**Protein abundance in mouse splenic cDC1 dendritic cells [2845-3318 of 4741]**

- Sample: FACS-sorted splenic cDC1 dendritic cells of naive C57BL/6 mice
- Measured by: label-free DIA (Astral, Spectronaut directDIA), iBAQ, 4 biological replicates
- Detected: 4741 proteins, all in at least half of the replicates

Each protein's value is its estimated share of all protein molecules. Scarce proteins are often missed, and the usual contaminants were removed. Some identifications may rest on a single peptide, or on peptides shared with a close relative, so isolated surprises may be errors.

Biogenesis of lysosome-related organelles complex 1 subunit 3 (Bloc1s3): 16 ppm; SRSF protein kinase 1 (Srpk1): 16 ppm; Vacuolar protein sorting-associated protein 33A (Vps33a): 16 ppm; NF-kappa-B essential modulator (Ikbkg): 16 ppm; Major facilitator superfamily domain-containing protein 10 (Mfsd10): 16 ppm; LIM domain and actin-binding protein 1 (Lima1): 16 ppm; Glutathione S-transferase theta-2 (Gstt2): 16 ppm; Band 4.1-like protein 3 (Epb41l3): 16 ppm; mRNA-capping enzyme (Rngtt): 16 ppm; Translation initiation factor eIF2B subunit beta (Eif2b2): 16 ppm; Protein O-glucosyltransferase 1 (Poglut1): 16 ppm.
Acyl-coenzyme A thioesterase 2, mitochondrial (Acot2): 16 ppm; Large ribosomal subunit protein uL15m (Mrpl15): 16 ppm; YLP motif-containing protein 1 (Ylpm1): 16 ppm; Oxysterol-binding protein-related protein 9 (Osbpl9): 16 ppm; Progranulin (Grn): 16 ppm; WD repeat-containing protein 11 (Wdr11): 16 ppm; Biogenesis of lysosome-related organelles complex 1 subunit 2 (Bloc1s2): 16 ppm; Structural maintenance of chromosomes protein 6 (Smc6): 16 ppm; SH2/SH3 adapter protein Nck1 (Nck1): 16 ppm; U4/U6.U5 small nuclear ribonucleoprotein 27 kDa protein (Snrnp27): 16 ppm; Ribosomal oxygenase 1 (Riox1): 16 ppm.
Integrator complex subunit 4 (Ints4): 16 ppm; Pachytene checkpoint protein 2 homolog (Trip13): 16 ppm; Tyrosine-protein phosphatase non-receptor type 7 (Ptpn7): 16 ppm; Anaphase-promoting complex subunit CDC26 (Cdc26): 16 ppm; UBX domain-containing protein 6 (Ubxn6): 16 ppm; Integrin beta-3 (Itgb3): 16 ppm; Lymphocyte antigen 75 (Ly75): 16 ppm; BLOC-2 complex member HPS6 (Hps6): 16 ppm; Nucleolar protein 6 (Nol6): 16 ppm; Tyrosine-protein kinase Fes/Fps (Fes): 16 ppm; RNA polymerase II subunit A C-terminal domain phosphatase (Ctdp1): 16 ppm.
Exportin-5 (Xpo5): 16 ppm; COMM domain-containing protein 1 (Commd1): 16 ppm; Thioredoxin reductase-like selenoprotein T (Selenot): 16 ppm; GTPase IMAP family member 9 (Gimap9): 16 ppm; E9Tripartite motif-containing 5 (Trim5): 16 ppm; Ubiquitin carboxyl-terminal hydrolase 47 (Usp47): 16 ppm; GDP-fucose protein O-fucosyltransferase 1 (Pofut1): 16 ppm; Transport and Golgi organization protein 1 homolog (Mia3): 16 ppm; Collagen alpha-1(VI) chain (Col6a1): 16 ppm; tRNA pseudouridine synthase Pus10 (Pus10): 16 ppm; Heat shock 70 kDa protein 13 (Hspa13): 16 ppm.
Vacuolar protein sorting-associated protein 18 homolog (Vps18): 16 ppm; Ubiquinone biosynthesis protein COQ9, mitochondrial (Coq9): 16 ppm; Uracil phosphoribosyltransferase homolog (Uprt): 16 ppm; Bcl-2-like protein 13 (Bcl2l13): 16 ppm; Steryl-sulfatase (Sts): 16 ppm; Complement C3 (C3): 16 ppm; Ribosome production factor 1 (Rpf1): 16 ppm; Small ribosomal subunit protein mS29 (Dap3): 16 ppm; Tumor suppressor candidate gene 1 protein homolog (Tusc1): 16 ppm; Translation machinery-associated protein 16 (Tma16): 15 ppm; Lysosomal acid phosphatase (Acp2): 15 ppm.
Charged multivesicular body protein 6 (Chmp6): 15 ppm; RNA demethylase ALKBH5 (Alkbh5): 15 ppm; Cytoplasmic 60S subunit biogenesis factor ZNF622 (Znf622): 15 ppm; Keratin, type II cytoskeletal 8 (Krt8): 15 ppm; Serine palmitoyltransferase 2 (Sptlc2): 15 ppm; Neutral alpha-glucosidase C (Ganc): 15 ppm; Flotillin-1 (Flot1): 15 ppm; Cyclin-dependent kinase 13 (Cdk13): 15 ppm; DNA polymerase alpha catalytic subunit (Pola1): 15 ppm; Tyrosine-protein phosphatase non-receptor type 18 (Ptpn18): 15 ppm; High affinity immunoglobulin epsilon receptor subunit gamma (Fcer1g): 15 ppm.
Protein arginine N-methyltransferase 3 (Prmt3): 15 ppm; Methylcrotonoyl-CoA carboxylase subunit alpha, mitochondrial (Mccc1): 15 ppm; Phosphatidylserine lipase ABHD16A (Abhd16a): 15 ppm; Immunity-related GTPase family M protein 2 (Irgm2): 15 ppm; GATA zinc finger domain-containing protein 1 (Gatad1): 15 ppm; Trafficking protein particle complex subunit 1 (Trappc1): 15 ppm; Proline-, glutamic acid- and leucine-rich protein 1 (Pelp1): 15 ppm; CAP-Gly domain-containing linker protein 2 (Clip2): 15 ppm; Wings apart-like protein homolog (Wapl): 15 ppm; Catenin alpha-1 (Ctnna1): 15 ppm; Epimerase family protein SDR39U1 (Sdr39u1): 15 ppm.
DNA fragmentation factor subunit beta (Dffb): 15 ppm; Striatin-3 (Strn3): 15 ppm; WD repeat-containing protein 55 (Wdr55): 15 ppm; Cyclin-T1 (Ccnt1): 15 ppm; Transgelin-3 (Tagln3): 15 ppm; Zinc finger CCCH domain-containing protein 14 (Zc3h14): 15 ppm; UDP-glucose 6-dehydrogenase (Ugdh): 15 ppm; CXXC-type zinc finger protein 1 (Cxxc1): 15 ppm; Cerebral cavernous malformations protein 2 homolog (Ccm2): 15 ppm; Cysteine desulfurase (Nfs1): 15 ppm; Thioredoxin-related transmembrane protein 2 (Tmx2): 15 ppm.
Protein virilizer homolog (Virma): 15 ppm; Alpha-taxilin (Txlna): 15 ppm; D3Transmembrane protein with metallophosphoesterase domain (Tmppe): 15 ppm; Suppressor of SWI4 1 homolog (Ppan): 15 ppm; Plastin-3 (Pls3): 15 ppm; Exocyst complex component 2 (Exoc2): 15 ppm; Nucleolar complex protein 4 homolog (Noc4l): 15 ppm; Transferrin receptor protein 1 (Tfrc): 15 ppm; Ferroportin (Slc40a1): 15 ppm; Regulator of G-protein signaling 14 (Rgs14): 15 ppm; Serpin H1 (Serpinh1): 15 ppm.
Short-chain dehydrogenase/reductase family 9C member 7 (Sdr9c7): 15 ppm; Glycogen synthase kinase-3 beta (Gsk3b): 15 ppm; Death domain-associated protein 6 (Daxx): 15 ppm; Methylmalonyl-CoA mutase, mitochondrial (Mmut): 15 ppm; Runt-related transcription factor 2 (Runx2): 15 ppm; Geranylgeranyl transferase type-1 subunit beta (Pggt1b): 15 ppm; Carnosine N-methyltransferase (Carnmt1): 15 ppm; Guanylate-binding protein 6 (Gbp6): 15 ppm; Trafficking protein particle complex subunit 12 (Trappc12): 15 ppm; Metaxin-1 (Mtx1): 15 ppm; Serine/threonine-protein kinase A-Raf (Araf): 15 ppm.
Integrator complex subunit 10 (Ints10): 15 ppm; PRA1 family protein 2 (Praf2): 15 ppm; B-cell receptor CD22 (Cd22): 15 ppm; Ribulose-phosphate 3-epimerase (Rpe): 15 ppm; Protein FAN (Nsmaf): 15 ppm; Sorting nexin-18 (Snx18): 15 ppm; 3'-5' exoribonuclease 1 (Eri1): 15 ppm; Peptide-N(4)-(N-acetyl-beta-glucosaminyl)asparagine amidase (Ngly1): 15 ppm; Kallikrein-1 (Klk1): 15 ppm; NudC domain-containing protein 1 (Nudcd1): 15 ppm; Polyunsaturated fatty acid lipoxygenase ALOX15 (Alox15): 15 ppm.
Large ribosomal subunit protein bL17m (Mrpl17): 14 ppm; Grancalcin (Gca): 14 ppm; Myocyte-specific enhancer factor 2D (Mef2d): 14 ppm; B1Eukaryotic translation initiation factor 2B, subunit 3 (Eif2b3): 14 ppm; Reticulocalbin-1 (Rcn1): 14 ppm; Lithostathine-1 (Reg1): 14 ppm; Coiled-coil domain-containing protein 93 (Ccdc93): 14 ppm; Malonyl-CoA-acyl carrier protein transacylase, mitochondrial (Mcat): 14 ppm; E3 ubiquitin-protein ligase CBL-B (Cblb): 14 ppm; Phosphatidylinositol 4,5-bisphosphate 3-kinase catalytic subunit gamma isoform (Pik3cg): 14 ppm; Ran-binding protein 9 (Ranbp9): 14 ppm.
Hydroperoxide isomerase ALOXE3 (Aloxe3): 14 ppm; Catenin delta-1 (Ctnnd1): 14 ppm; 18S rRNA (guanine-N(7))-methyltransferase (Bud23): 14 ppm; Tyrosine-protein phosphatase non-receptor type 2 (Ptpn2): 14 ppm; 7SK snRNA methylphosphate capping enzyme (Mepce): 14 ppm; E9B-TFIID TATA-box binding protein associated factor 1 (Btaf1): 14 ppm; Retinitis pigmentosa 9 protein homolog (rp9): 14 ppm; Polyribonucleotide nucleotidyltransferase 1, mitochondrial (Pnpt1): 14 ppm; Ubiquitin-like modifier-activating enzyme 5 (Uba5): 14 ppm; Transforming acidic coiled-coil-containing protein 1 (Tacc1): 14 ppm; Aladin (Aaas): 14 ppm.
Suppressor of IKBKE 1 (Sike1): 14 ppm; U3 small nucleolar RNA-associated protein 14 homolog A (Utp14a): 14 ppm; LEM domain-containing protein 2 (Lemd2): 14 ppm; Poly [ADP-ribose] polymerase 2 (Parp2): 14 ppm; Trafficking protein particle complex subunit 11 (Trappc11): 14 ppm; Macrophage mannose receptor 1 (Mrc1): 14 ppm; DNA primase small subunit (Prim1): 14 ppm; Pre-mRNA-splicing factor 18 (Prpf18): 14 ppm; TGF-beta-activated kinase 1 and MAP3K7-binding protein 1 (Tab1): 14 ppm; GPI-anchor transamidase (Pigk): 14 ppm; Lysophospholipid acyltransferase 5 (Lpcat3): 14 ppm.
Phosphatidylinositol-3-phosphate phosphatase MTMR1 (Mtmr1): 14 ppm; Vitamin K epoxide reductase complex subunit 1-like protein 1 (Vkorc1l1): 14 ppm; DDB1- and CUL4-associated factor 13 (Dcaf13): 14 ppm; Beta-centractin (Actr1b): 14 ppm; Protein ELYS (Ahctf1): 14 ppm; Phosphopantothenate--cysteine ligase (Ppcs): 14 ppm; pre-mRNA 3' end processing protein WDR33 (Wdr33): 14 ppm; Translation initiation factor eIF2B subunit epsilon (Eif2b5): 14 ppm; Rab3 GTPase-activating protein catalytic subunit (Rab3gap1): 14 ppm; Protein phosphatase 1 regulatory subunit 21 (Ppp1r21): 14 ppm; cAMP-dependent protein kinase type II-beta regulatory subunit (Prkar2b): 14 ppm.
Cell division cycle protein 16 homolog (Cdc16): 14 ppm; ATP-dependent RNA helicase DHX58 (Dhx58): 14 ppm; G3Non-structural maintenance of chromosomes element 4 (Nsmce4a): 14 ppm; SCY1-like protein 2 (Scyl2): 14 ppm; Kinesin light chain 4 (Klc4): 14 ppm; Small ribosomal subunit protein mS27 (Mrps27): 14 ppm; Transcription initiation factor TFIID subunit 7 (Taf7): 14 ppm; Nuclear speckle splicing regulatory protein 1 (Nsrp1): 14 ppm; Probable ATP-dependent RNA helicase DDX41 (Ddx41): 14 ppm; DnaJ homolog subfamily C member 5 (Dnajc5): 14 ppm; Melanoma inhibitory activity protein 2 (Mia2): 14 ppm.
Guanylate-binding protein 3 (Gbp3): 14 ppm; E3 ubiquitin-protein ligase HECTD3 (Hectd3): 14 ppm; Syntaxin-6 (Stx6): 14 ppm; RNA N(6)-adenosine-methyltransferase METTL16 (Mettl16): 14 ppm; WD repeat-containing protein 3 (Wdr3): 14 ppm; Golgi-specific brefeldin A-resistance guanine nucleotide exchange factor 1 (Gbf1): 14 ppm; U5 small nuclear ribonucleoprotein TSSC4 (Tssc4): 14 ppm; Vesicle-associated membrane protein 7 (Vamp7): 14 ppm; Cytochrome P450 20A1 (Cyp20a1): 14 ppm; Small ribosomal subunit protein uS2m (Mrps2): 14 ppm; E3 ubiquitin-protein ligase RING2 (Rnf2): 14 ppm.
Ribosomal protein S6 kinase alpha-4 (Rps6ka4): 14 ppm; N-acetylglucosamine-6-phosphate deacetylase (Amdhd2): 14 ppm; La-related protein 4B (Larp4b): 14 ppm; Protein JTB (Jtb): 14 ppm; Mitochondrial glutamate carrier 1 (Slc25a22): 14 ppm; Ras GTPase-activating protein 4 (Rasa4): 14 ppm; Beclin-1 (Becn1): 14 ppm; Biogenesis of lysosome-related organelles complex 1 subunit 1 (Bloc1s1): 14 ppm; Histone deacetylase complex subunit SAP30 (Sap30): 14 ppm; Enhancer of mRNA-decapping protein 3 (Edc3): 14 ppm; Interferon gamma receptor 1 (Ifngr1): 13 ppm.
Arf-GAP with coiled-coil, ANK repeat and PH domain-containing protein 2 (Acap2): 13 ppm; RNA polymerase-associated protein CTR9 homolog (Ctr9): 13 ppm; Endonuclease G, mitochondrial (Endog): 13 ppm; Actin-histidine N-methyltransferase (Setd3): 13 ppm; Small ribosomal subunit protein mS25 (Mrps25): 13 ppm; Oxaloacetate tautomerase Fahd2a, mitochondrial (Fahd2a): 13 ppm; MMS19 nucleotide excision repair protein homolog (Mms19): 13 ppm; Peroxisomal N(1)-acetyl-spermine/spermidine oxidase (Paox): 13 ppm; Tumor protein p53-inducible protein 11 (Trp53i11): 13 ppm; ATP-dependent RNA helicase DHX8 (Dhx8): 13 ppm; Uncharacterized protein KIAA0930 homolog (Q3UE31): 13 ppm.
RAS guanyl-releasing protein 2 (Rasgrp2): 13 ppm; N-terminal kinase-like protein (Scyl1): 13 ppm; Transforming growth factor beta-1 proprotein (Tgfb1): 13 ppm; CCAAT/enhancer-binding protein zeta (Cebpz): 13 ppm; DNA excision repair protein ERCC-1 (Ercc1): 13 ppm; Mortality factor 4-like protein 2 (Morf4l2): 13 ppm; N-alpha-acetyltransferase 16, NatA auxiliary subunit (Naa16): 13 ppm; IgG receptor FcRn large subunit p51 (Fcgrt): 13 ppm; Leukosialin (Spn): 13 ppm; Ubiquitin carboxyl-terminal hydrolase 8 (Usp8): 13 ppm; ATP-dependent RNA helicase DHX29 (Dhx29): 13 ppm.
Glucocorticoid modulatory element-binding protein 2 (Gmeb2): 13 ppm; Dipeptidyl peptidase 9 (Dpp9): 13 ppm; Sorting nexin-17 (Snx17): 13 ppm; tRNA-splicing endonuclease subunit Sen34 (Tsen34): 13 ppm; Zinc finger CCCH domain-containing protein 13 (Zc3h13): 13 ppm; Helicase-like transcription factor (Hltf): 13 ppm; Cyclin-dependent kinase 7 (Cdk7): 13 ppm; Histone deacetylase 3 (Hdac3): 13 ppm; E3 ubiquitin-protein ligase Itchy (Itch): 13 ppm; Centrin-3 (Cetn3): 13 ppm; DDB1- and CUL4-associated factor 8 (Dcaf8): 13 ppm.
Programmed cell death protein 2 (Pdcd2): 13 ppm; Death-associated protein 1 (Dap): 13 ppm; Acetoacetyl-CoA synthetase (Aacs): 13 ppm; Filamin-B (Flnb): 13 ppm; Immunoglobulin kappa chain variable 6-17 (Igkv6-17): 13 ppm; MICOS complex subunit MIC13 (Micos13): 13 ppm; Glutathione S-transferase A3 (Gsta3): 13 ppm; RalBP1-associated Eps domain-containing protein 1 (Reps1): 13 ppm; Acyl carrier protein, mitochondrial (Ndufab1): 13 ppm; COMM domain-containing protein 7 (Commd7): 13 ppm; Phospholipid-transporting ATPase IA (Atp8a1): 13 ppm.
Testis-expressed protein 10 (Tex10): 13 ppm; GRIP1-associated protein 1 (Gripap1): 13 ppm; Protein odr-4 homolog (Odr4): 13 ppm; Inositol polyphosphate 5-phosphatase K (Inpp5k): 13 ppm; Polyunsaturated fatty acid lipoxygenase ALOX12 (Alox12): 13 ppm; Derlin-2 (Derl2): 13 ppm; Stromal membrane-associated protein 1 (Smap1): 13 ppm; Serine/threonine-protein kinase 26 (Stk26): 13 ppm; NF-kappa-B inhibitor alpha (Nfkbia): 13 ppm; Leucine-rich repeat serine/threonine-protein kinase 2 (Lrrk2): 13 ppm; Proline-serine-threonine phosphatase-interacting protein 2 (Pstpip2): 13 ppm.
Differentially expressed in FDCP 6 (Def6): 13 ppm; Interferon-induced transmembrane protein 3 (Ifitm3): 13 ppm; PAX3- and PAX7-binding protein 1 (Paxbp1): 13 ppm; Plasma membrane calcium-transporting ATPase 1 (Atp2b1): 13 ppm; Integrator complex subunit 1 (Ints1): 13 ppm; Iron-sulfur clusters transporter ABCB7, mitochondrial (Abcb7): 13 ppm; WASH complex subunit 4 (Washc4): 13 ppm; Vitamin K epoxide reductase complex subunit 1 (Vkorc1): 13 ppm; Guanine nucleotide exchange factor MSS4 (Rabif): 13 ppm; DnaJ homolog subfamily C member 10 (Dnajc10): 13 ppm; Sigma intracellular receptor 2 (Tmem97): 13 ppm.
Ran-binding protein 10 (Ranbp10): 13 ppm; Huntingtin-interacting protein 1-related protein (Hip1r): 13 ppm; Ubiquitin-conjugating enzyme E2 R1 (Cdc34): 13 ppm; Glutathione S-transferase A4 (Gsta4): 13 ppm; Cytochrome c oxidase subunit 5A, mitochondrial (Cox5a): 13 ppm; Ubiquitin carboxyl-terminal hydrolase 19 (Usp19): 13 ppm; VPS35 endosomal protein-sorting factor-like (Vps35l): 12 ppm; T-complex protein 1 subunit zeta-2 (Cct6b): 12 ppm; Iron-sulfur cluster assembly enzyme ISCU (Iscu): 12 ppm; AT-rich interactive domain-containing protein 1B (Arid1b): 12 ppm; Small ribosomal subunit protein mS35 (Mrps35): 12 ppm.
GPI-anchor transamidase component PIGS (Pigs): 12 ppm; Bisphosphoglycerate mutase (Bpgm): 12 ppm; Lipase maturation factor 2 (Lmf2): 12 ppm; U3 small nucleolar RNA-associated protein 18 homolog (Utp18): 12 ppm; Retinoic acid receptor RXR-beta (Rxrb): 12 ppm; Large ribosomal subunit protein uL10m (Mrpl10): 12 ppm; Large ribosomal subunit protein uL1m (Mrpl1): 12 ppm; Protein-lysine N-trimethyltransferase SMYD5 (Smyd5): 12 ppm; 3-phosphoinositide-dependent protein kinase 1 (Pdpk1): 12 ppm; Oxysterol-binding protein-related protein 11 (Osbpl11): 12 ppm; Golgi phosphoprotein 3-like (Golph3l): 12 ppm.
Lymphocyte antigen 6 complex locus protein G6c (Ly6g6c): 12 ppm; S1 RNA-binding domain-containing protein 1 (Srbd1): 12 ppm; Microsomal glutathione S-transferase 1 (Mgst1): 12 ppm; Tetratricopeptide repeat protein 1 (Ttc1): 12 ppm; dCTP pyrophosphatase 1 (Dctpp1): 12 ppm; Geranylgeranyl transferase type-2 subunit alpha (Rabggta): 12 ppm; GPN-loop GTPase 1 (Gpn1): 12 ppm; Integrator complex subunit 5 (Ints5): 12 ppm; Pre-mRNA-processing factor 39 (Prpf39): 12 ppm; Golgi to ER traffic protein 4 homolog (Get4): 12 ppm; Nipped-B-like protein (Nipbl): 12 ppm.
NF-kappa-B inhibitor epsilon (Nfkbie): 12 ppm; Centrosomal protein of 55 kDa (Cep55): 12 ppm; Multiple myeloma tumor-associated protein 2 homolog (Mmtag2): 12 ppm; Threonylcarbamoyl-AMP synthase (Yrdc): 12 ppm; Tumor necrosis factor receptor superfamily member 5 (Cd40): 12 ppm; Ubiquitin thioesterase otulin (Otulin): 12 ppm; SRSF protein kinase 2 (Srpk2): 12 ppm; Serine--tRNA ligase, mitochondrial (Sars2): 12 ppm; Dehydrogenase/reductase SDR family member 11 (Dhrs11): 12 ppm; ATP-dependent zinc metalloprotease YME1L1 (Yme1l1): 12 ppm; N-alpha-acetyltransferase 25, NatB auxiliary subunit (Naa25): 12 ppm.
Plasma alpha-L-fucosidase (Fuca2): 12 ppm; Serine/threonine-protein phosphatase 2A 56 kDa regulatory subunit epsilon isoform (Ppp2r5e): 12 ppm; 5-hydroxymethyl-dUMP N-hydrolase (Dnph1): 12 ppm; Peroxisomal biogenesis factor 19 (Pex19): 12 ppm; Cytosolic endo-beta-N-acetylglucosaminidase (Engase): 12 ppm; Neurolysin, mitochondrial (Nln): 12 ppm; Ras-related protein Rap-2b (Rap2b): 12 ppm; Q6Sec24 related gene family, member D (S. cerevisiae) (Sec24d): 12 ppm; Epidermal growth factor receptor kinase substrate 8 (Eps8): 12 ppm; Sterile alpha motif domain-containing protein 9-like (Samd9l): 12 ppm; Signal transducing adapter molecule 2 (Stam2): 12 ppm.
Integrator complex subunit 7 (Ints7): 12 ppm; Tubulin alpha chain-like 3 (Tubal3): 12 ppm; Histidine--tRNA ligase, mitochondrial (Hars2): 12 ppm; Bifunctional UDP-N-acetylglucosamine 2-epimerase/N-acetylmannosamine kinase (Gne): 12 ppm; Zinc finger protein 740 (Znf740): 12 ppm; Prenylcysteine oxidase 1-like (Pcyox1l): 12 ppm; Calcium/calmodulin-dependent protein kinase type II subunit gamma (Camk2g): 12 ppm; TBC1 domain family member 17 (Tbc1d17): 12 ppm; Putative lipid scramblase CLPTM1 (Clptm1): 12 ppm; Transmembrane protein 160 (Tmem160): 12 ppm; Rho-associated protein kinase 1 (Rock1): 12 ppm.
Mitochondrial fission regulator 1-like (Mtfr1l): 12 ppm; Caspase-2 (Casp2): 12 ppm; Surfeit locus protein 1 (Surf1): 12 ppm; Sphingomyelin phosphodiesterase 4 (Smpd4): 12 ppm; Disks large homolog 1 (Dlg1): 12 ppm; Protein FAM76B (Fam76b): 12 ppm; A0A286Trafficking protein particle complex 8 (Trappc8): 12 ppm; tRNA methyltransferase 10 homolog C (Trmt10c): 12 ppm; HEAT repeat-containing protein 3 (Heatr3): 12 ppm; Tubulin-specific chaperone E (Tbce): 12 ppm; Zinc transporter 7 (Slc30a7): 11 ppm.
Nucleolar complex protein 2 homolog (Noc2l): 11 ppm; ADP-ribosylation factor-related protein 1 (Arfrp1): 11 ppm; Cell division cycle protein 23 homolog (Cdc23): 11 ppm; Hepatitis A virus cellular receptor 2 homolog (Havcr2): 11 ppm; DNA replication complex GINS protein PSF2 (Gins2): 11 ppm; Putative hydrolase DDAH2 (Ddah2): 11 ppm; DNA excision repair protein ERCC-6-like (Ercc6l): 11 ppm; TraB domain-containing protein (Trabd): 11 ppm; Collagen alpha-2(VI) chain (Col6a2): 11 ppm; Glucocorticoid receptor (Nr3c1): 11 ppm; RanBP-type and C3HC4-type zinc finger-containing protein 1 (Rbck1): 11 ppm.
Methylcrotonoyl-CoA carboxylase beta chain, mitochondrial (Mccc2): 11 ppm; Mitochondrial import inner membrane translocase subunit Tim9 (Timm9): 11 ppm; Biogenesis of lysosome-related organelles complex 1 subunit 5 (Bloc1s5): 11 ppm; Synaptojanin-1 (Synj1): 11 ppm; Ubiquitin-associated domain-containing protein 1 (Ubac1): 11 ppm; Coiled-coil domain-containing protein 43 (Ccdc43): 11 ppm; Prostaglandin E synthase 2 (Ptges2): 11 ppm; Mucosa-associated lymphoid tissue lymphoma translocation protein 1 homolog (Malt1): 11 ppm; mRNA-decapping enzyme 1A (Dcp1a): 11 ppm; Adrenodoxin, mitochondrial (Fdx1): 11 ppm; CREB-regulated transcription coactivator 2 (Crtc2): 11 ppm.
tRNA (guanine(37)-N(1))-methyltransferase (Trmt5): 11 ppm; Protein phosphatase PTC7 homolog (Pptc7): 11 ppm; Catechol O-methyltransferase domain-containing protein 1 (Comtd1): 11 ppm; Ubiquitin-associated and SH3 domain-containing protein B (Ubash3b): 11 ppm; Cleavage stimulation factor subunit 2 tau variant (Cstf2t): 11 ppm; Small ribosomal subunit protein mS39 (Ptcd3): 11 ppm; CTD small phosphatase-like protein 2 (Ctdspl2): 11 ppm; Polymerase delta-interacting protein 2 (Poldip2): 11 ppm; MOB kinase activator 1A (Mob1a): 11 ppm; Peroxisomal carnitine O-octanoyltransferase (Crot): 11 ppm; Reticulophagy regulator 3 (Retreg3): 11 ppm.
Unconventional myosin-Va (Myo5a): 11 ppm; PCI domain-containing protein 2 (Pcid2): 11 ppm; Core histone macro-H2A.2 (Macroh2a2): 11 ppm; AMP deaminase 3 (Ampd3): 11 ppm; RNA-binding protein 28 (Rbm28): 11 ppm; Small ribosomal subunit protein bS21m (Mrps21): 11 ppm; Splicing factor YJU2 (Yju2): 11 ppm; Protein cornichon homolog 4 (Cnih4): 11 ppm; U3 small nucleolar ribonucleoprotein protein IMP4 (Imp4): 11 ppm; H-2 class I histocompatibility antigen, D-37 alpha chain (H2-T23): 11 ppm; RNA 3'-terminal phosphate cyclase-like protein (Rcl1): 11 ppm.
Alpha-mannosidase 2C1 (Man2c1): 11 ppm; Large ribosomal subunit protein bL33m (Mrpl33): 11 ppm; COMM domain-containing protein 9 (Commd9): 11 ppm; Guanine nucleotide-binding protein-like 3-like protein (Gnl3l): 11 ppm; Pre-mRNA-splicing factor CWC25 homolog (Cwc25): 11 ppm; Exportin-T (Xpot): 11 ppm; GPI-anchor transamidase component PIGU (Pigu): 11 ppm; Aldo-keto reductase family 1 member C13 (Akr1c13): 11 ppm; Protein SAAL1 (Saal1): 11 ppm; Integrin beta-7 (Itgb7): 11 ppm; Caspase recruitment domain-containing protein 11 (Card11): 11 ppm.
Mediator of RNA polymerase II transcription subunit 22 (Med22): 11 ppm; Protein FAM114A2 (Fam114a2): 11 ppm; Exocyst complex component 5 (Exoc5): 11 ppm; Protein PRRC2A (Prrc2a): 11 ppm; Protein sel-1 homolog 1 (Sel1l): 11 ppm; COMM domain-containing protein 10 (Commd10): 11 ppm; Damage-control phosphatase ARMT1 (Armt1): 11 ppm; U3 small nucleolar RNA-associated protein 4 homolog (Utp4): 11 ppm; ADP-ribose glycohydrolase OARD1 (Oard1): 11 ppm; Formin-binding protein 4 (Fnbp4): 11 ppm; NADH dehydrogenase [ubiquinone] 1 subunit C2 (Ndufc2): 11 ppm.
Elongation factor-like GTPase 1 (Efl1): 11 ppm; Serine/threonine-protein kinase Sgk3 (Sgk3): 11 ppm; Endoribonuclease LACTB2 (Lactb2): 11 ppm; Actin-related protein 10 (Actr10): 11 ppm; Uridine-cytidine kinase 2 (Uck2): 11 ppm; Vacuolar protein sorting-associated protein 37C (Vps37c): 11 ppm; Exocyst complex component 8 (Exoc8): 11 ppm; Iron-sulfur cluster transfer protein NUBPL (Nubpl): 11 ppm; Tyrosine-protein kinase JAK1 (Jak1): 11 ppm; Glycogen [starch] synthase, muscle (Gys1): 11 ppm; Histone H3-like centromeric protein A (Cenpa): 11 ppm.
Protein diaphanous homolog 2 (Diaph2): 11 ppm; Ras-related protein Rab-27B (Rab27b): 11 ppm; Transcription elongation factor 1 homolog (Elof1): 11 ppm; Cohesin subunit SA-1 (Stag1): 11 ppm; Queuine tRNA-ribosyltransferase catalytic subunit 1 (Qtrt1): 11 ppm; Protein CBFA2T3 (Cbfa2t3): 11 ppm; Mitotic spindle assembly checkpoint protein MAD1 (Mad1l1): 11 ppm; NudC domain-containing protein 3 (Nudcd3): 11 ppm; Zinc finger protein 148 (Znf148): 11 ppm; Purine nucleoside phosphorylase LACC1 (Lacc1): 11 ppm; Protein adenylyltransferase SelO, mitochondrial (Selenoo): 11 ppm.
RNA guanine-N7 methyltransferase activating subunit (Ramac): 11 ppm; Myotubularin (Mtm1): 11 ppm; Mitogen-activated protein kinase 15 (Mapk15): 11 ppm; Kinesin light chain 2 (Klc2): 11 ppm; Rho-associated protein kinase 2 (Rock2): 11 ppm; TBC1 domain family member 4 (Tbc1d4): 11 ppm; F8FRY like transcription coactivator (Fryl): 11 ppm; Tyrosine-protein kinase Fgr (Fgr): 11 ppm; SLAIN motif-containing protein 2 (Slain2): 11 ppm; Aldo-keto reductase family 1 member B7 (Akr1b7): 10 ppm; Regulator of microtubule dynamics protein 1 (Rmdn1): 10 ppm.
Z-DNA-binding protein 1 (Zbp1): 10 ppm; A2Leucine carboxyl methyltransferase 1 (Lcmt1): 10 ppm; Docking protein 3 (Dok3): 10 ppm; Quinone oxidoreductase-like protein 2 (Cryzl2): 10 ppm; Leucine-rich repeat protein SHOC-2 (Shoc2): 10 ppm; Voltage-gated hydrogen channel 1 (Hvcn1): 10 ppm; Regulator of MON1-CCZ1 complex (Rmc1): 10 ppm; Phosphatidylinositol 4,5-bisphosphate 3-kinase catalytic subunit delta isoform (Pik3cd): 10 ppm; Inositol 1,4,5-trisphosphate-gated calcium channel ITPR3 (Itpr3): 10 ppm; GDH/6PGL endoplasmic bifunctional protein (H6pd): 10 ppm; Nucleolar complex protein 3 homolog (Noc3l): 10 ppm.
DNA repair protein XRCC1 (Xrcc1): 10 ppm; G protein-coupled receptor kinase 6 (Grk6): 10 ppm; Ubiquitin-conjugating enzyme E2 E1 (Ube2e1): 10 ppm; FAD-linked sulfhydryl oxidase ALR (Gfer): 10 ppm; PDZ domain-containing protein GIPC1 (Gipc1): 10 ppm; PHD finger protein 6 (Phf6): 10 ppm; E9Remodeling and spacing factor 1 (Rsf1): 10 ppm; tRNA (guanine-N(7)-)-methyltransferase non-catalytic subunit WDR4 (Wdr4): 10 ppm; Integral membrane protein 2B (Itm2b): 10 ppm; Interferon-stimulated gene 20 kDa protein (Isg20): 10 ppm; Alpha-ketoglutarate-dependent dioxygenase FTO (Fto): 10 ppm.
DBIRD complex subunit ZNF326 (Znf326): 10 ppm; Cyclic GMP-AMP phosphodiesterase SMPDL3A (Smpdl3a): 10 ppm; N(6)-adenosine-methyltransferase catalytic subunit METTL3 (Mettl3): 10 ppm; Periodic tryptophan protein 2 homolog (Pwp2): 10 ppm; HCLS1-binding protein 3 (Hs1bp3): 10 ppm; Golgin subfamily A member 7 (Golga7): 10 ppm; Tripartite motif-containing protein 12A (Trim12a): 10 ppm; N-acetylgalactosamine-6-sulfatase (Galns): 10 ppm; 11-beta-hydroxysteroid dehydrogenase 1 (Hsd11b1): 10 ppm; Rab3 GTPase-activating protein non-catalytic subunit (Rab3gap2): 10 ppm; Dolichyl-diphosphooligosaccharide--protein glycosyltransferase subunit KCP2 (Krtcap2): 10 ppm.
Vacuolar protein sorting-associated protein 51 homolog (Vps51): 10 ppm.